# Quadriceps muscle proteome of male mice across diet-induced obesity and weight loss (rows 1–327 of 3270)

Quadriceps muscle was dissected from male mice made obese on a high-calorie diet and at later points after weight loss, lysed in detergent and measured by data-independent acquisition mass spectrometry. All diet and timepoint groups are pooled, giving a general view of the muscle proteome.

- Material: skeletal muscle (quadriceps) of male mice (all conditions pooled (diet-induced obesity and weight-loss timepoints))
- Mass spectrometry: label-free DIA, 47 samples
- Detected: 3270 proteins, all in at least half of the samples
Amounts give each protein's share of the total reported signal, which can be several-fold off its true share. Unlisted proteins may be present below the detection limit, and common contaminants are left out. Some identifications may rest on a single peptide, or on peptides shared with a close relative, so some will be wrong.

rank	gene name	accession	protein name	share (%)	found in
1	Ckm	P07310	Creatine kinase M-type	6.6	47/47
2	Actc1	P68033	Actin, alpha cardiac muscle 1	5.5	47/47
3	Myh1	Q5SX40	Myosin-1	4.7	47/47
4	Tpm1	P58771	Tropomyosin alpha-1 chain	4.6	47/47
5	Myl3	P09542	Myosin light chain 3	4.2	47/47
6	Myl1	P05977	Myosin light chain 1/3, skeletal muscle isoform	3.7	47/47
7	Myh4	Q5SX39	Myosin-4	3.6	47/47
8	Atp2a1	Q8R429	Sarcoplasmic/endoplasmic reticulum calcium ATPase 1	2.8	47/47
9	Gapdh	P16858	Glyceraldehyde-3-phosphate dehydrogenase	2.4	47/47
10	Aldoa	P05064	Fructose-bisphosphate aldolase A	2.1	47/47
11	Tpm2	P58774	Tropomyosin beta chain	1.9	47/47
12	Actg1	P63260	Actin, cytoplasmic 2	1.5	47/47
13	Myl4	P09541	Myosin light chain 4	1.3	47/47
14	Ldha	P06151	L-lactate dehydrogenase A chain	1.3	47/47
15	Eno3	P21550	Beta-enolase	1.2	47/47
16	Myh8	P13542	Myosin-8	1.2	47/47
17	Slc25a4	P48962	ADP/ATP translocase 1	1.2	47/47
18	Pvalb	P32848	Parvalbumin alpha	1.1	47/47
19	Pygm	Q9WUB3	Glycogen phosphorylase, muscle form	1	47/47
20	Tnnt3	Q9QZ47	Troponin T, fast skeletal muscle	1	47/47
21	Casq1	O09165	Calsequestrin-1	0.97	47/47
22	Pkm	P52480	Pyruvate kinase PKM	0.96	47/47
23	Eno1	P17182	Alpha-enolase	0.93	47/47
24	Myl6	Q60605	Myosin light polypeptide 6	0.88	47/47
25	Actn3	O88990	Alpha-actinin-3	0.81	47/47
26	Ak1	Q9R0Y5	Adenylate kinase isoenzyme 1	0.81	47/47
27	Pgam2	O70250	Phosphoglycerate mutase 2	0.75	47/47
28	Atp5f1b	P56480	ATP synthase F(1) complex catalytic subunit beta, mitochondrial	0.72	47/47
29	Tpi1	P17751	Triosephosphate isomerase	0.67	47/47
30	Aldoc	P05063	Fructose-bisphosphate aldolase C	0.67	47/47
31	Alb	P07724	Albumin	0.66	47/47
32	Tnni2	P13412	Troponin I, fast skeletal muscle	0.64	47/47
33	Slc25a5	P51881	ADP/ATP translocase 2	0.61	47/47
34	Mybpc2	Q5XKE0	Myosin-binding protein C, fast-type	0.6	47/47
35	Tnnc2	P20801	Troponin C, skeletal muscle	0.59	47/47
36	Tnnt1	O88346	Troponin T, slow skeletal muscle	0.57	47/47
37	Atp5f1a	Q03265	ATP synthase F(1) complex subunit alpha, mitochondrial	0.54	47/47
38	Pgk1	P09411	Phosphoglycerate kinase 1	0.52	47/47
39	Tpm3	P21107	Tropomyosin alpha-3 chain	0.47	47/47
40	Ca3	P16015	Carbonic anhydrase 3	0.45	47/47
41	Pgm1	Q9D0F9	Phosphoglucomutase-1	0.42	47/47
42	Tpm4	Q6IRU2	Tropomyosin alpha-4 chain	0.42	47/47
43	Actn2	Q9JI91	Alpha-actinin-2	0.4	47/47
44	Myom1	Q62234	Myomesin-1	0.38	47/47
45	Col1a1	P11087	Collagen alpha-1(I) chain	0.36	47/47
46	Ldb3	Q9JKS4	LIM domain-binding protein 3	0.36	47/47
47	Myh3	P13541	Myosin-3	0.31	47/47
48	Mb	P04247	Myoglobin	0.3	47/47
49	Hbb-b1	P02088	Hemoglobin subunit beta-1	0.3	47/47
50	Srl	Q7TQ48	Sarcalumenin	0.3	47/47
51	Mdh2	P08249	Malate dehydrogenase, mitochondrial	0.28	47/47
52	Myoz1	Q9JK37	Myozenin-1	0.28	47/47
53	H4c1	P62806	Histone H4	0.28	47/47
54	Ttn	A2ASS6	Titin	0.26	47/47
55	Mdh1	P14152	Malate dehydrogenase, cytoplasmic	0.25	47/47
56	Ckmt2	Q6P8J7	Creatine kinase S-type, mitochondrial	0.25	47/47
57	Pygb	Q8CI94	Glycogen phosphorylase, brain form	0.24	47/47
58	Hba	P01942	Hemoglobin subunit alpha	0.23	47/47
59	Pfkm	P47857	ATP-dependent 6-phosphofructokinase, muscle type	0.23	47/47
60	Vdac1	Q60932	Non-selective voltage-gated ion channel VDAC1	0.23	47/47
61	Plec	Q9QXS1	Plectin	0.21	47/47
62	Slc25a3	Q8VEM8	Solute carrier family 25 member 3	0.2	47/47
63	Ndufa4	Q62425	Cytochrome c oxidase subunit NDUFA4	0.19	47/47
64	Fabp3	P11404	Fatty acid-binding protein, heart	0.19	47/47
65	Col1a2	Q01149	Collagen alpha-2(I) chain	0.18	47/47
66	Got1	P05201	Aspartate aminotransferase, cytoplasmic	0.18	47/47
67	Ubb/Ubc/Rps27a/…	P0CG49	Polyubiquitin-B	0.17	47/47
68	Cs	Q9CZU6	Citrate synthase, mitochondrial	0.17	47/47
69	Rtn2	O70622	Reticulon-2	0.17	47/47
70	Hspa8	P63017	Heat shock cognate 71 kDa protein	0.16	47/47
71	Eef1a2	P62631	Elongation factor 1-alpha 2	0.16	47/47
72	Pias2	Q8C5D8	E3 SUMO-protein ligase PIAS2	0.16	47/47
73	Gpd1	P13707	Glycerol-3-phosphate dehydrogenase [NAD(+)], cytoplasmic	0.16	47/47
74	Acta1	P68134	Actin, alpha skeletal muscle	0.16	47/47
75	Atp5po	Q9DB20	ATP synthase peripheral stalk subunit OSCP, mitochondrial	0.16	47/47
76	Sod1	P08228	Superoxide dismutase [Cu-Zn]	0.15	47/47
77	Ampd1	Q3V1D3	AMP deaminase 1	0.15	47/47
78	Hspa2	P17156	Heat shock-related 70 kDa protein 2	0.15	47/47
79	Vim	P20152	Vimentin	0.15	47/47
80	Aco2	Q99KI0	Aconitate hydratase, mitochondrial	0.15	47/47
81	Hes5	P70120	Transcription factor HES-5	0.15	47/47
82	Gpi	P06745	Glucose-6-phosphate isomerase	0.14	47/47
83	H2ac4/H2ac6/H2ac7/…	C0HKE1	Histone H2A type 1-B	0.13	47/47
84	Actn4	P57780	Alpha-actinin-4	0.13	47/47
85	Ptpro	E9Q612	Receptor-type tyrosine-protein phosphatase O	0.13	47/47
86	Pebp1	P70296	Phosphatidylethanolamine-binding protein 1	0.13	47/47
87	Cycs	P62897	Cytochrome c, somatic	0.13	47/47
88	Pdlim5	Q8CI51	PDZ and LIM domain protein 5	0.12	47/47
89	Actg2	P63268	Actin, gamma-enteric smooth muscle	0.12	47/47
90	Nme2	Q01768	Nucleoside diphosphate kinase B	0.12	47/47
91	Ywhag	P61982	14-3-3 protein gamma	0.12	47/47
92	Park7	Q99LX0	Parkinson disease protein 7 homolog	0.11	47/47
93	Atp5mg	Q9CPQ8	ATP synthase F(0) complex subunit g, mitochondrial	0.11	47/47
94	Des	P31001	Desmin	0.11	47/47
95	Anxa6	P14824	Annexin A6	0.11	47/47
96	H2bc7/H2bc14/H2bc3/…	P10853	Histone H2B type 1-F/J/L	0.11	47/47
97	Cox4i1	P19783	Cytochrome c oxidase subunit 4 isoform 1, mitochondrial	0.11	47/47
98	Pin1	Q9QUR7	Peptidyl-prolyl cis-trans isomerase NIMA-interacting 1	0.1	47/47
99	Adcy9	P51830	Adenylate cyclase type 9	0.1	47/47
100	Pfkl	P12382	ATP-dependent 6-phosphofructokinase, liver type	0.1	47/47
101	Atp5pd	Q9DCX2	ATP synthase peripheral stalk subunit d, mitochondrial	0.1	47/47
102	Atp2a2	O55143	Sarcoplasmic/endoplasmic reticulum calcium ATPase 2	0.099	47/47
103	Pdlim7	Q3TJD7	PDZ and LIM domain protein 7	0.099	47/47
104	Uqcrc2	Q9DB77	Cytochrome b-c1 complex subunit 2, mitochondrial	0.098	47/47
105	Vdac3	Q60931	Non-selective voltage-gated ion channel VDAC3	0.098	47/47
106	Myh7b	A2AQP0	Myosin-7B	0.095	47/47
107	Mtco2	P00405	Cytochrome c oxidase subunit 2	0.094	47/47
108	Mybph	P70402	Myosin-binding protein H	0.092	47/47
109	Pdha1	P35486	Pyruvate dehydrogenase E1 component subunit alpha, somatic form, mitochondrial	0.09	47/47
110	Atp5mf	P56135	ATP synthase F(0) complex subunit f, mitochondrial	0.089	47/47
111	Flnc	Q8VHX6	Filamin-C	0.088	47/47
112	Cox5b	P19536	Cytochrome c oxidase subunit 5B, mitochondrial	0.087	47/47
113	Ndrg2	Q9QYG0	Protein NDRG2	0.086	47/47
114	Akr1b1	P45376	Aldo-keto reductase family 1 member B1	0.085	47/47
115	Atp5f1c	Q91VR2	ATP synthase F(1) complex subunit gamma, mitochondrial	0.085	47/47
116	Hsp90ab1	P11499	Heat shock protein HSP 90-beta	0.085	47/47
117	Dcn	P28654	Decorin	0.084	47/47
118	Ugp2	Q91ZJ5	UTP--glucose-1-phosphate uridylyltransferase	0.084	47/47
119	Tubb4b	P68372	Tubulin beta-4B chain	0.082	47/47
120	Prdx1	P35700	Peroxiredoxin-1	0.079	47/47
121	Hadhb	Q99JY0	Trifunctional enzyme subunit beta, mitochondrial	0.079	47/47
122	Vdac2	Q60930	Non-selective voltage-gated ion channel VDAC2	0.078	47/47
123	Atp5me	Q06185	ATP synthase F(0) complex subunit e, mitochondrial	0.077	47/47
124	Idh3a	Q9D6R2	Isocitrate dehydrogenase [NAD] subunit alpha, mitochondrial	0.077	47/47
125	Etfb	Q9DCW4	Electron transfer flavoprotein subunit beta	0.076	47/47
126	Capza2	P47754	F-actin-capping protein subunit alpha-2	0.075	47/47
127	Tra2b	P62996	Transformer-2 protein homolog beta	0.075	47/47
128	Pdhb	Q9D051	Pyruvate dehydrogenase E1 component subunit beta, mitochondrial	0.073	47/47
129	Uqcrc1	Q9CZ13	Cytochrome b-c1 complex subunit 1, mitochondrial	0.073	47/47
130	H1-3	P43277	Histone H1.3	0.072	47/47
131	Myot	Q9JIF9	Myotilin	0.071	47/47
132	Calm1/Calm2/Calm3	P0DP26	Calmodulin-1	0.07	47/47
133	Tuba1b	P05213	Tubulin alpha-1B chain	0.07	47/47
134	Hhatl	Q9D1G3	Protein-cysteine N-palmitoyltransferase HHAT-like protein	0.068	47/47
135	Slc25a12	Q8BH59	Electrogenic aspartate/glutamate antiporter SLC25A12, mitochondrial	0.068	47/47
136	Cox5a	P12787	Cytochrome c oxidase subunit 5A, mitochondrial	0.067	47/47
137	Fhl1	P97447	Four and a half LIM domains protein 1	0.066	47/47
138	Trdn	E9Q9K5	Triadin	0.065	47/47
139	H3-5/H3c1/H3c2/…	P02301	Histone H3.3C	0.065	47/47
140	Cryab	P23927	Alpha-crystallin B chain	0.065	47/47
141	Uqcrb	Q9D855	Cytochrome b-c1 complex subunit 7	0.064	47/47
142	Acyp2	P56375	Acylphosphatase-2	0.063	47/47
143	Etfa	Q99LC5	Electron transfer flavoprotein subunit alpha, mitochondrial	0.062	47/47
144	Capzb	P47757	F-actin-capping protein subunit beta	0.061	47/47
145	Myl10	Q62082	Myosin regulatory light chain 10	0.061	47/47
146	Slc25a11	Q9CR62	Mitochondrial 2-oxoglutarate/malate carrier protein	0.061	47/47
147	Cox6c	Q9CPQ1	Cytochrome c oxidase subunit 6C	0.061	47/47
148	Ndufs1	Q91VD9	NADH-ubiquinone oxidoreductase 75 kDa subunit, mitochondrial	0.06	47/47
149	Hint1	P70349	Adenosine 5'-monophosphoramidase HINT1	0.06	47/47
150	H1-4	P43274	Histone H1.4	0.06	47/47
151	Ryr1	E9PZQ0	Ryanodine receptor 1	0.058	47/47
152	Atp5pb	Q9CQQ7	ATP synthase peripheral stalk subunit b, mitochondrial	0.058	47/47
153	Dld	O08749	Dihydrolipoyl dehydrogenase, mitochondrial	0.058	47/47
154	Znf271	P15620	Zinc finger protein 271	0.056	47/47
155	Gstm1	P10649	Glutathione S-transferase Mu 1	0.056	47/47
156	Idh2	P54071	Isocitrate dehydrogenase [NADP], mitochondrial	0.056	47/47
157	Sucla2	Q9Z2I9	Succinate--CoA ligase [ADP-forming] subunit beta, mitochondrial	0.056	47/47
158	Prdx3	P20108	Thioredoxin-dependent peroxide reductase, mitochondrial	0.055	47/47
159	Myh7	Q91Z83	Myosin-7	0.055	47/47
160	Tuba4a	P68368	Tubulin alpha-4A chain	0.055	47/47
161	Sar1b	Q9CQC9	Small COPII coat GTPase SAR1B	0.055	47/47
162	Fam83b	Q0VBM2	Protein FAM83B	0.054	47/47
163	Sdha	Q8K2B3	Succinate dehydrogenase [ubiquinone] flavoprotein subunit, mitochondrial	0.053	47/47
164	Tf	Q921I1	Serotransferrin	0.053	47/47
165	Got2	P05202	Aspartate aminotransferase, mitochondrial	0.053	47/47
166	Smyd1	P97443	Histone-lysine N-methyltransferase Smyd1	0.052	47/47
167	Capza1	P47753	F-actin-capping protein subunit alpha-1	0.052	47/47
168	Ogdh	Q60597	2-oxoglutarate dehydrogenase complex component E1	0.051	47/47
169	Gstm2	P15626	Glutathione S-transferase Mu 2	0.051	47/47
170	Nipsnap2	O55126	Protein NipSnap homolog 2	0.051	47/47
171	Ndufa10	Q99LC3	NADH dehydrogenase [ubiquinone] 1 alpha subcomplex subunit 10, mitochondrial	0.05	47/47
172	Apobec2	Q9WV35	C->U-editing enzyme APOBEC-2	0.05	47/47
173	Apoa1	Q00623	Apolipoprotein A-I	0.049	47/47
174	Dlat	Q8BMF4	Dihydrolipoyllysine-residue acetyltransferase component of pyruvate dehydrogenase complex, mitochondrial	0.049	47/47
175	Klhl41	A2AUC9	Kelch-like protein 41	0.049	47/47
176	Decr1	Q9CQ62	2,4-dienoyl-CoA reductase [(3E)-enoyl-CoA-producing], mitochondrial	0.048	47/47
177	Prdx5	P99029	Peroxiredoxin-5, mitochondrial	0.048	47/47
178	Acadm	P45952	Medium-chain specific acyl-CoA dehydrogenase, mitochondrial	0.048	47/47
179	Ppia	P17742	Peptidyl-prolyl cis-trans isomerase A	0.047	47/47
180	Serpina1b	P22599	Alpha-1-antitrypsin 1-2	0.046	47/47
181	Bin1	O08539	Myc box-dependent-interacting protein 1	0.046	47/47
182	Gstp1	P19157	Glutathione S-transferase P 1	0.045	47/47
183	Adss1	P28650	Adenylosuccinate synthetase isozyme 1	0.045	47/47
184	Fabp4	P04117	Fatty acid-binding protein, adipocyte	0.045	47/47
185	Fitm1	Q91V79	Fat storage-inducing transmembrane protein 1	0.045	47/47
186	Actbl2	Q8BFZ3	Beta-actin-like protein 2	0.044	47/47
187	Ndufs3	Q9DCT2	NADH dehydrogenase [ubiquinone] iron-sulfur protein 3, mitochondrial	0.044	47/47
188	Cfl1	P18760	Cofilin-1	0.044	47/47
189	Acaa2	Q8BWT1	3-ketoacyl-CoA thiolase, mitochondrial	0.044	47/47
190	Dlst	Q9D2G2	Dihydrolipoyllysine-residue succinyltransferase component of 2-oxoglutarate dehydrogenase complex, mitochondrial	0.043	47/47
191	Lgals1	P16045	Galectin-1	0.043	47/47
192	Eef2	P58252	Elongation factor 2	0.043	47/47
193	Cyc1	Q9D0M3	Cytochrome c1, heme protein, mitochondrial	0.042	47/47
194	Trim72	Q1XH17	Tripartite motif-containing protein 72	0.042	47/47
195	Atp5mj	P56379	ATP synthase F(0) complex subunit j, mitochondrial	0.042	47/47
196	Fh	P97807	Fumarate hydratase, mitochondrial	0.042	47/47
197	Sdhb	Q9CQA3	Succinate dehydrogenase [ubiquinone] iron-sulfur subunit, mitochondrial	0.041	47/47
198	Lum	P51885	Lumican	0.041	47/47
199	Zswim4	Q8C7B8	Zinc finger SWIM domain-containing protein 4	0.041	47/47
200	Col3a1	P08121	Collagen alpha-1(III) chain	0.041	47/47
201	Fkbp1a	P26883	Peptidyl-prolyl cis-trans isomerase FKBP1A	0.041	47/47
202	Pdlim3	O70209	PDZ and LIM domain protein 3	0.041	47/47
203	Ndufa13	Q9ERS2	NADH dehydrogenase [ubiquinone] 1 alpha subcomplex subunit 13	0.04	47/47
204	Ndufv1	Q91YT0	NADH dehydrogenase [ubiquinone] flavoprotein 1, mitochondrial	0.039	47/47
205	Acadvl	P50544	Very long-chain specific acyl-CoA dehydrogenase, mitochondrial	0.039	47/47
206	Macrod1	Q922B1	ADP-ribose glycohydrolase MACROD1	0.038	47/47
207	Rtn4	Q99P72	Reticulon-4	0.038	47/47
208	Col6a2	Q02788	Collagen alpha-2(VI) chain	0.038	47/47
209	Col6a1	Q04857	Collagen alpha-1(VI) chain	0.038	47/47
210	Hadha	Q8BMS1	Trifunctional enzyme subunit alpha, mitochondrial	0.038	47/47
211	Sod2	P09671	Superoxide dismutase [Mn], mitochondrial	0.037	47/47
212	Vcp	Q01853	Transitional endoplasmic reticulum ATPase	0.037	47/47
213	Uqcrfs1	Q9CR68	Cytochrome b-c1 complex subunit Rieske, mitochondrial	0.036	47/47
214	Ywhae	P62259	14-3-3 protein epsilon	0.036	47/47
215	Acadl	P51174	Long-chain specific acyl-CoA dehydrogenase, mitochondrial	0.036	47/47
216	Ndufv2	Q9D6J6	NADH dehydrogenase [ubiquinone] flavoprotein 2, mitochondrial	0.036	47/47
217	Ndufa9	Q9DC69	NADH dehydrogenase [ubiquinone] 1 alpha subcomplex subunit 9, mitochondrial	0.036	47/47
218	Cfl2	P45591	Cofilin-2	0.036	47/47
219	Ndufa2	Q9CQ75	NADH dehydrogenase [ubiquinone] 1 alpha subcomplex subunit 2	0.036	47/47
220	Flnb	Q80X90	Filamin-B	0.036	47/47
221	Atp5mk	Q78IK2	ATP synthase F(0) complex subunit k, mitochondrial	0.036	47/47
222	Jsrp1	Q3MI48	Junctional sarcoplasmic reticulum protein 1	0.035	47/47
223	Suclg1	Q9WUM5	Succinate--CoA ligase [ADP/GDP-forming] subunit alpha, mitochondrial	0.035	47/47
224	Prelp	Q9JK53	Prolargin	0.035	47/47
225	Ndufs2	Q91WD5	NADH dehydrogenase [ubiquinone] iron-sulfur protein 2, mitochondrial	0.035	47/47
226	Uqcrq	Q9CQ69	Cytochrome b-c1 complex subunit 8	0.035	47/47
227	Baz1b	Q9Z277	Tyrosine-protein kinase BAZ1B	0.034	40/47
228	Gys1	Q9Z1E4	Glycogen [starch] synthase, muscle	0.033	47/47
229	Acsl1	P41216	Long-chain-fatty-acid--CoA ligase 1	0.033	47/47
230	Camk2a	P11798	Calcium/calmodulin-dependent protein kinase type II subunit alpha	0.033	47/47
231	Hspb1	P14602	Heat shock protein beta-1	0.033	47/47
232	Col4a1	P02463	Collagen alpha-1(IV) chain	0.033	47/47
233	Synpo2	Q91YE8	Synaptopodin-2	0.033	47/47
234	Acat1	Q8QZT1	Acetyl-CoA acetyltransferase, mitochondrial	0.033	47/47
235	Uqcr10	Q8R1I1	Cytochrome b-c1 complex subunit 9	0.032	47/47
236	Mgst3	Q9CPU4	Glutathione S-transferase 3, mitochondrial	0.032	47/47
237	Tufm	Q8BFR5	Elongation factor Tu, mitochondrial	0.032	47/47
238	Ndufs8	Q8K3J1	NADH dehydrogenase [ubiquinone] iron-sulfur protein 8, mitochondrial	0.032	47/47
239	Hadh	Q61425	Hydroxyacyl-coenzyme A dehydrogenase, mitochondrial	0.032	47/47
240	Cacna2d1	O08532	Voltage-dependent calcium channel subunit alpha-2/delta-1	0.031	47/47
241	Ndufa12	Q7TMF3	NADH dehydrogenase [ubiquinone] 1 alpha subcomplex subunit 12	0.031	47/47
242	Atp1a3	Q6PIC6	Sodium/potassium-transporting ATPase subunit alpha-3	0.031	47/47
243	Atp5f1d	Q9D3D9	ATP synthase F(1) complex subunit delta, mitochondrial	0.031	47/47
244	Parp3	Q3ULW8	Protein mono-ADP-ribosyltransferase PARP3	0.031	47/47
245	Hspe1	Q64433	10 kDa heat shock protein, mitochondrial	0.03	47/47
246	Padi2	Q08642	Protein-arginine deiminase type-2	0.03	47/47
247	Ldhb	P16125	L-lactate dehydrogenase B chain	0.03	47/47
248	Obscn	A2AAJ9	Obscurin	0.029	47/47
249	Ndufb4	Q9CQC7	NADH dehydrogenase [ubiquinone] 1 beta subcomplex subunit 4	0.029	47/47
250	Ttr	P07309	Transthyretin	0.029	47/47
251	Coq9	Q8K1Z0	Ubiquinone biosynthesis protein COQ9, mitochondrial	0.029	47/47
252	Rars1	Q9D0I9	Arginine--tRNA ligase, cytoplasmic	0.029	47/47
253	Apoo	Q9DCZ4	MICOS complex subunit Mic26	0.029	47/47
254	Tmem38a	Q3TMP8	Trimeric intracellular cation channel type A	0.029	47/47
255	Cox7a1	P56392	Cytochrome c oxidase subunit 7A1, mitochondrial	0.028	47/47
256	Gpd2	Q64521	Glycerol-3-phosphate dehydrogenase, mitochondrial	0.028	47/47
257	Arhgdia	Q99PT1	Rho GDP-dissociation inhibitor 1	0.028	47/47
258	Ndufb11	O09111	NADH dehydrogenase [ubiquinone] 1 beta subcomplex subunit 11, mitochondrial	0.028	47/47
259	Sh3bgr	Q9WUZ7	SH3 domain-binding glutamic acid-rich protein	0.028	47/47
260	Agpat3	Q9D517	1-acyl-sn-glycerol-3-phosphate acyltransferase gamma	0.028	47/47
261	Ube2v1	Q9CZY3	Ubiquitin-conjugating enzyme E2 variant 1	0.028	47/47
262	Cpt1b	Q924X2	Carnitine O-palmitoyltransferase 1, muscle isoform	0.027	47/47
263	Tubb6	Q922F4	Tubulin beta-6 chain	0.027	47/47
264	Ogn	Q62000	Mimecan	0.027	47/47
265	Mylk2	Q8VCR8	Myosin light chain kinase 2, skeletal/cardiac muscle	0.027	47/47
266	Idh3g	P70404	Isocitrate dehydrogenase [NAD] subunit gamma 1, mitochondrial	0.027	47/47
267	Hspa9	P38647	Stress-70 protein, mitochondrial	0.027	47/47
268	Hspa5	P20029	Endoplasmic reticulum chaperone BiP	0.026	47/47
269	Uqcr11	Q9CPX8	Cytochrome b-c1 complex subunit 10	0.026	47/47
270	Cox6b1	P56391	Cytochrome c oxidase subunit 6B1	0.026	47/47
271	Eci1	P42125	Enoyl-CoA delta isomerase 1, mitochondrial	0.026	47/47
272	Hspd1	P63038	60 kDa heat shock protein, mitochondrial	0.026	47/47
273	Tcap	O70548	Telethonin	0.026	47/47
274	Glo1	Q9CPU0	Lactoylglutathione lyase	0.026	47/47
275	Txn	P10639	Thioredoxin	0.025	47/47
276	Jph1	Q9ET80	Junctophilin-1	0.025	47/47
277	Phkb	Q7TSH2	Phosphorylase b kinase regulatory subunit beta	0.025	47/47
278	Hspa1b/Hspa1a	P17879	Heat shock 70 kDa protein 1B	0.025	47/47
279	Atm	Q62388	Serine-protein kinase ATM	0.025	47/47
280	Ppp2r1a	Q76MZ3	Serine/threonine-protein phosphatase 2A 65 kDa regulatory subunit A alpha isoform	0.025	47/47
281	Esd	Q9R0P3	S-formylglutathione hydrolase	0.025	47/47
282	Eif5a	P63242	Eukaryotic translation initiation factor 5A-1	0.025	47/47
283	Immt	Q8CAQ8	MICOS complex subunit Mic60	0.025	47/47
284	Cacna1s	Q02789	Voltage-dependent L-type calcium channel subunit alpha-1S	0.024	47/47
285	Mtap	Q9CQ65	S-methyl-5'-thioadenosine phosphorylase	0.024	47/47
286	Scp2	P32020	Sterol carrier protein 2	0.024	47/47
287	Rbbp8	Q80YR6	DNA endonuclease RBBP8	0.024	47/47
288	Tmod4	Q9JLH8	Tropomodulin-4	0.024	47/47
289	Ndufb3	Q9CQZ6	NADH dehydrogenase [ubiquinone] 1 beta subcomplex subunit 3	0.024	47/47
290	H1-0	P10922	Histone H1.0	0.024	47/47
291	Phka1	P18826	Phosphorylase b kinase regulatory subunit alpha, skeletal muscle isoform	0.023	47/47
292	Fmod	P50608	Fibromodulin	0.023	47/47
293	Actn1	Q7TPR4	Alpha-actinin-1	0.023	47/47
294	Ube2n	P61089	Ubiquitin-conjugating enzyme E2 N	0.023	47/47
295	Eif4a1	P60843	Eukaryotic initiation factor 4A-I	0.023	47/47
296	Bgn	P28653	Biglycan	0.022	47/47
297	Phkg1	P07934	Phosphorylase b kinase gamma catalytic chain, skeletal muscle/heart isoform	0.022	47/47
298	Eno2	P17183	Gamma-enolase	0.022	47/47
299	Tmem109	Q3UBX0	Voltage-gated monoatomic cation channel TMEM109	0.022	47/47
300	Acads	Q07417	Short-chain specific acyl-CoA dehydrogenase, mitochondrial	0.022	47/47
301	Ndufb6	Q3UIU2	NADH dehydrogenase [ubiquinone] 1 beta subcomplex subunit 6	0.022	47/47
302	Eef1g	Q9D8N0	Elongation factor 1-gamma	0.022	47/47
303	Tlr13	Q6R5N8	Toll-like receptor 13	0.022	47/47
304	Mpz	P27573	Myelin protein P0	0.022	47/47
305	Ndufb10	Q9DCS9	NADH dehydrogenase [ubiquinone] 1 beta subcomplex subunit 10	0.021	47/47
306	Znf335	A2A5K6	Zinc finger protein 335	0.021	47/47
307	Tmod1	P49813	Tropomodulin-1	0.021	47/47
308	H1-2	P15864	Histone H1.2	0.021	47/47
309	Myoz3	Q8R4E4	Myozenin-3	0.021	47/47
310	Rplp1	P47955	Large ribosomal subunit protein P1	0.021	47/47
311	Gyg1	Q9R062	Glycogenin-1	0.021	47/47
312	Adsl	P54822	Adenylosuccinate lyase	0.021	47/47
313	Ndufc2	Q9CQ54	NADH dehydrogenase [ubiquinone] 1 subunit C2	0.02	47/47
314	Hpx	Q91X72	Hemopexin	0.02	47/47
315	Stac3	Q8BZ71	SH3 and cysteine-rich domain-containing protein 3	0.02	47/47
316	Eef1d	P57776	Elongation factor 1-delta	0.02	47/47
317	Ndufs7	Q9DC70	NADH dehydrogenase [ubiquinone] iron-sulfur protein 7, mitochondrial	0.02	47/47
318	Prdx2	Q61171	Peroxiredoxin-2	0.02	47/47
319	Rps3	P62908	Small ribosomal subunit protein uS3	0.02	47/47
320	Prdx6	O08709	Peroxiredoxin-6	0.02	47/47
321	Rps18	P62270	Small ribosomal subunit protein uS13	0.02	47/47
322	Ran	P62827	GTP-binding nuclear protein Ran	0.02	47/47
323	Lmna	P48678	Prelamin-A/C	0.02	47/47
324	Gatd3	Q9D172	Glutamine amidotransferase-like class 1 domain-containing protein 3, mitochondrial	0.02	47/47
325	Dhrs7c	Q8CHS7	Dehydrogenase/reductase SDR family member 7C	0.02	47/47
326	Emilin1	Q99K41	EMILIN-1	0.019	47/47
327	Rdx	P26043	Radixin	0.019	47/47

Muscle creatine kinase, sarcomeric actin, myosin heavy chains 1 and 4 and fast-fibre proteins such as SERCA1, parvalbumin, fast troponins and alpha-actinin-3 dominate, consistent with a largely glycolytic fast-twitch muscle. Glycolytic enzymes including GAPDH, aldolase A, beta-enolase and muscle glycogen phosphorylase are prominent. Cardiac actin likely reflects peptides shared among muscle actin isoforms.